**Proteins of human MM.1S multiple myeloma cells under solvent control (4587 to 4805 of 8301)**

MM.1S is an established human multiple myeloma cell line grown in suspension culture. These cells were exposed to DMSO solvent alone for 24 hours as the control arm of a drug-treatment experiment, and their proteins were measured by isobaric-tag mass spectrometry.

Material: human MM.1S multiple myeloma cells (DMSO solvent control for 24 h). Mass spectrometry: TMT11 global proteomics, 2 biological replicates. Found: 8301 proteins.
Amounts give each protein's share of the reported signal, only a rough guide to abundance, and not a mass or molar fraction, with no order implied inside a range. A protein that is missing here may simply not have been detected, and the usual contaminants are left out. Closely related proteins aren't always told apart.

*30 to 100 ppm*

| gene | description |
| --- | --- |
| ACOT13 | Acyl-coenzyme A thioesterase 13 |
| ADO | 2-aminoethanethiol dioxygenase |
| AGAP1 | Arf-GAP with GTPase, ANK repeat and PH domain-containing protein 1 |
| AIRIM | AFG2-interacting ribosome maturation factor |
| ALKBH8 | tRNA (carboxymethyluridine(34)-5-O)-methyltransferase ALKBH8 |
| ANKRD39 | Ankyrin repeat domain-containing protein 39 |
| ARHGAP11A | Rho GTPase-activating protein 11A |
| ARHGAP26 | Rho GTPase-activating protein 26 |
| ARL8A | ADP-ribosylation factor-like protein 8A |
| ARMC10 | Armadillo repeat-containing protein 10 |
| ARPC1B | Actin-related protein 2/3 complex subunit 1B |
| ARSA | Arylsulfatase A |
| ATG101 | Autophagy-related protein 101 |
| ATP5F1E/ATP5F1EP2 | ATP synthase F(1) complex subunit epsilon, mitochondrial |
| ATP5ME | ATP synthase F(0) complex subunit e, mitochondrial |
| ATXN1 | Ataxin-1 |
| ATXN1L | Ataxin-1-like |
| BARD1 | BRCA1-associated RING domain protein 1 |
| BRWD1 | Bromodomain and WD repeat-containing protein 1 |
| BTK | Tyrosine-protein kinase BTK |
| C18orf21 | UPF0711 protein C18orf21 |
| C1orf50 | Uncharacterized protein C1orf50 |
| CACUL1 | CDK2-associated and cullin domain-containing protein 1 |
| CCDC32 | Coiled-coil domain-containing protein 32 |
| CCM2 | Cerebral cavernous malformations 2 protein |
| CCNL1 | Cyclin-L1 |
| CD55 | Complement decay-accelerating factor |
| CD58 | Lymphocyte function-associated antigen 3 |
| CEND1 | Cell cycle exit and neuronal differentiation protein 1 |
| CENPB | Major centromere autoantigen B |
| CENPM | Centromere protein M |
| CEP63 | Centrosomal protein of 63 kDa |
| CEP78 | Centrosomal protein of 78 kDa |
| CHCHD1 | Small ribosomal subunit protein mS37 |
| CHP1 | Calcineurin B homologous protein 1 |
| CLCN3 | H(+)/Cl(-) exchange transporter 3 |
| CMC1 | COX assembly mitochondrial protein homolog |
| COQ8B | Atypical kinase COQ8B, mitochondrial |
| COX11 | Cytochrome c oxidase assembly protein COX11, mitochondrial |
| COX7A2L | Cytochrome c oxidase subunit 7A2-like, mitochondrial |
| CPNE8 | Copine-8 |
| CRK | Adapter molecule crk |
| CSPP1 | Centrosome and spindle pole-associated protein 1 |
| DAGLB | Diacylglycerol lipase-beta |
| DHX35 | Probable ATP-dependent RNA helicase DHX35 |
| DIABLO | Diablo IAP-binding mitochondrial protein |
| DIAPH3 | Protein diaphanous homolog 3 |
| DIP2A | Disco-interacting protein 2 homolog A |
| DOP1B | Protein DOP1B |
| DPH6 | Diphthine--ammonia ligase |
| DVL2 | Segment polarity protein dishevelled homolog DVL-2 |
| EMC3 | ER membrane protein complex subunit 3 |
| EPC1 | Enhancer of polycomb homolog 1 |
| ERCC6 | DNA excision repair protein ERCC-6 |
| ERICH1 | Glutamate-rich protein 1 |
| ERMP1 | Endoplasmic reticulum metallopeptidase 1 |
| EVL | Ena/VASP-like protein |
| FAM118B | Protein FAM118B |
| FAU | Ubiquitin-like FUBI-ribosomal protein eS30 fusion protein |
| FCHO1 | F-BAR domain only protein 1 |
| FDX1 | Adrenodoxin, mitochondrial |
| FLYWCH2 | FLYWCH family member 2 |
| FUNDC2 | FUN14 domain-containing protein 2 |
| GBA2 | Non-lysosomal glucosylceramidase |
| GNB4 | Guanine nucleotide-binding protein subunit beta-4 |
| GNG5 | Guanine nucleotide-binding protein G(I)/G(S)/G(O) subunit gamma-5 |
| GOSR2 | Golgi SNAP receptor complex member 2 |
| GPS2 | G protein pathway suppressor 2 |
| GSTZ1 | Maleylacetoacetate isomerase |
| HAUS7 | HAUS augmin-like complex subunit 7 |
| HDAC8 | Histone deacetylase 8 |
| HDHD3 | Haloacid dehalogenase-like hydrolase domain-containing protein 3 |
| HEATR6 | HEAT repeat-containing protein 6 |
| HIKESHI | Protein Hikeshi |
| HLA-DRB1 | HLA class II histocompatibility antigen, DRB1 beta chain |
| HS2ST1 | Heparan sulfate 2-O-sulfotransferase 1 |
| HTATIP2 | Protein HTATIP2 |
| HTRA2 | Serine protease HTRA2, mitochondrial |
| ICA1 | Islet cell autoantigen 1 |
| IFT25 | Intraflagellar transport protein 25 homolog |
| IMPA2 | Inositol monophosphatase 2 |
| INF2 | Inverted formin-2 |
| INPP1 | Inositol polyphosphate 1-phosphatase |
| ISCA2 | Iron-sulfur cluster assembly 2 homolog, mitochondrial |
| ITPKB | Inositol-trisphosphate 3-kinase B |
| KAT6A | Histone acetyltransferase KAT6A |
| KCTD12 | BTB/POZ domain-containing protein KCTD12 |
| KGD4 | Alpha-ketoglutarate dehydrogenase component 4 |
| KHNYN | Protein KHNYN |
| KLF13 | Krueppel-like factor 13 |
| KLHDC4 | Kelch domain-containing protein 4 |
| L2HGDH | L-2-hydroxyglutarate dehydrogenase, mitochondrial |
| L3MBTL2 | Lethal(3)malignant brain tumor-like protein 2 |
| LARP1B | La-related protein 1B |
| LAX1 | Lymphocyte transmembrane adapter 1 |
| LGALS3 | Galectin-3 |
| LILRB4 | Leukocyte immunoglobulin-like receptor subfamily B member 4 |
| LIME1 | Lck-interacting transmembrane adapter 1 |
| LIN7C | Protein lin-7 homolog C |
| LLPH | Protein LLP homolog |
| LMBRD2 | G-protein coupled receptor-associated protein LMBRD2 |
| LRRC20 | Leucine-rich repeat-containing protein 20 |
| LSM6 | U6 snRNA-associated Sm-like protein LSm6 |
| MACC1 | Metastasis-associated in colon cancer protein 1 |
| MAP3K1 | Mitogen-activated protein kinase kinase kinase 1 |
| MAP3K20 | Mitogen-activated protein kinase kinase kinase 20 |
| MAP9 | Microtubule-associated protein 9 |
| MAST2 | Microtubule-associated serine/threonine-protein kinase 2 |
| MBOAT7 | Membrane-bound acylglycerophosphatidylinositol O-acyltransferase MBOAT7 |
| MCEE | Methylmalonyl-CoA epimerase, mitochondrial |
| MCRS1 | Microspherule protein 1 |
| MECP2 | Methyl-CpG-binding protein 2 |
| MED20 | Mediator of RNA polymerase II transcription subunit 20 |
| MED4 | Mediator of RNA polymerase II transcription subunit 4 |
| MEN1 | Menin |
| MITD1 | MIT domain-containing protein 1 |
| MOSPD2 | Motile sperm domain-containing protein 2 |
| MRPL30 | Large ribosomal subunit protein uL30m |
| MRPS11 | Small ribosomal subunit protein uS11m |
| MTMR3 | Phosphatidylinositol-3,5-bisphosphate 3-phosphatase MTMR3 |
| MTX3 | Metaxin-3 |
| NADSYN1 | Glutamine-dependent NAD(+) synthetase |
| NANP | N-acylneuraminate-9-phosphatase |
| NCOA6 | Nuclear receptor coactivator 6 |
| NDUFA6 | NADH dehydrogenase [ubiquinone] 1 alpha subcomplex subunit 6 |
| NFKBIB | NF-kappa-B inhibitor beta |
| NIBAN2 | Protein Niban 2 |
| NIPSNAP3A | Protein NipSnap homolog 3A |
| NIT1 | Deaminated glutathione amidase |
| NSMCE1 | Non-structural maintenance of chromosomes element 1 homolog |
| NT5C | 5'(3')-deoxyribonucleotidase, cytosolic type |
| NUDT19 | Acyl-coenzyme A diphosphatase NUDT19 |
| ORC6 | Origin recognition complex subunit 6 |
| PANK2 | Pantothenate kinase 2, mitochondrial |
| PASK | PAS domain-containing serine/threonine-protein kinase |
| PDE6D | Retinal rod rhodopsin-sensitive cGMP 3',5'-cyclic phosphodiesterase subunit delta |
| PHACTR4 | Phosphatase and actin regulator 4 |
| PHF23 | PHD finger protein 23 |
| PHPT1 | 14 kDa phosphohistidine phosphatase |
| PIAS2 | E3 SUMO-protein ligase PIAS2 |
| PIBF1 | Progesterone-induced-blocking factor 1 |
| PISD | Phosphatidylserine decarboxylase proenzyme, mitochondrial |
| PITPNC1 | Cytoplasmic phosphatidylinositol transfer protein 1 |
| PNPLA6 | Patatin-like phospholipase domain-containing protein 6 |
| PNPLA8 | Calcium-independent phospholipase A2-gamma |
| POLE3 | DNA polymerase epsilon subunit 3 |
| POLR2J/POLR2J3/POLR2J2 | DNA-directed RNA polymerase II subunit RPB11-a |
| POLR2L | DNA-directed RNA polymerases I, II, and III subunit RPABC5 |
| POT1 | Protection of telomeres protein 1 |
| PPP2R2D | Serine/threonine-protein phosphatase 2A 55 kDa regulatory subunit B delta isoform |
| PRKAR2B | cAMP-dependent protein kinase type II-beta regulatory subunit |
| PRKCE | Protein kinase C epsilon type |
| PTPRE | Receptor-type tyrosine-protein phosphatase epsilon |
| PUS3 | tRNA pseudouridine(38/39) synthase |
| PXN | Paxillin |
| PYCARD | Apoptosis-associated speck-like protein containing a CARD |
| RAB11FIP5 | Rab11 family-interacting protein 5 |
| RAB28 | Ras-related protein Rab-28 |
| RAB3D | Ras-related protein Rab-3D |
| RAB4B | Ras-related protein Rab-4B |
| RAB5B | Ras-related protein Rab-5B |
| RANBP10 | Ran-binding protein 10 |
| RAVER2 | Ribonucleoprotein PTB-binding 2 |
| RBMX2 | RNA-binding motif protein, X-linked 2 |
| RBMXL1 | RNA binding motif protein, X-linked-like-1 |
| RC3H1 | Roquin-1 |
| RELCH | RAB11-binding protein RELCH |
| RGP1 | RAB6A-GEF complex partner protein 2 |
| RIPOR1 | Rho family-interacting cell polarization regulator 1 |
| RNPC3 | RNA-binding region-containing protein 3 |
| RPAP2 | Putative RNA polymerase II subunit B1 CTD phosphatase RPAP2 |
| SCAPER | S phase cyclin A-associated protein in the endoplasmic reticulum |
| SDSL | Serine dehydratase-like |
| SHPRH | E3 ubiquitin-protein ligase SHPRH |
| SIRT6 | NAD-dependent protein deacylase sirtuin-6 |
| SLC30A9 | Proton-coupled zinc antiporter SLC30A9, mitochondrial |
| SLX9 | Ribosome biogenesis protein SLX9 homolog |
| SMN1 | Survival motor neuron protein |
| SNAPIN | SNARE-associated protein Snapin |
| SP140 | Nuclear body protein SP140 |
| SPCS3 | Signal peptidase complex subunit 3 |
| SPRYD3 | SPRY domain-containing protein 3 |
| SSR3 | Translocon-associated protein subunit gamma |
| STX6 | Syntaxin-6 |
| STX8 | Syntaxin-8 |
| SURF4 | Surfeit locus protein 4 |
| SVIL | Supervillin |
| TADA1 | Transcriptional adapter 1 |
| TAF6L | TAF6-like RNA polymerase II p300/CBP-associated factor-associated factor 65 kDa subunit 6L |
| TBC1D2B | TBC1 domain family member 2B |
| TBL1X | F-box-like/WD repeat-containing protein TBL1X |
| TCF3 | Transcription factor E2-alpha |
| TIMMDC1 | Complex I assembly factor TIMMDC1, mitochondrial |
| TMC8 | Transmembrane channel-like protein 8 |
| TMED4 | Transmembrane emp24 domain-containing protein 4 |
| TMEM131 | Transmembrane protein 131 |
| TMEM223 | Transmembrane protein 223 |
| TMEM33 | Transmembrane protein 33 |
| TOMM40 | Mitochondrial import receptor subunit TOM40 homolog |
| TP53I3 | Quinone oxidoreductase PIG3 |
| TRIM32 | E3 ubiquitin-protein ligase TRIM32 |
| TRIM5 | Tripartite motif-containing protein 5 |
| TRUB2 | Pseudouridylate synthase TRUB2, mitochondrial |
| TTI2 | TELO2-interacting protein 2 |
| TYW3 | tRNA wybutosine-synthesizing protein 3 homolog |
| UBE2R2 | Ubiquitin-conjugating enzyme E2 R2 |
| UBFD1 | Ubiquitin domain-containing protein UBFD1 |
| UBL7 | Ubiquitin-like protein 7 |
| UTP11 | Probable U3 small nucleolar RNA-associated protein 11 |
| VAMP2 | Vesicle-associated membrane protein 2 |
| WBP4 | WW domain-binding protein 4 |
| WDR24 | GATOR2 complex protein WDR24 |
| WDR41 | WD repeat-containing protein 41 |
| WNT5B | Protein Wnt-5b |
| YBEY | Endoribonuclease YbeY |
| YBX3 | Y-box-binding protein 3 |
| YEATS2 | YEATS domain-containing protein 2 |
| YRDC | Threonylcarbamoyl-AMP synthase |
| ZFP36L2 | mRNA decay activator protein ZFP36L2 |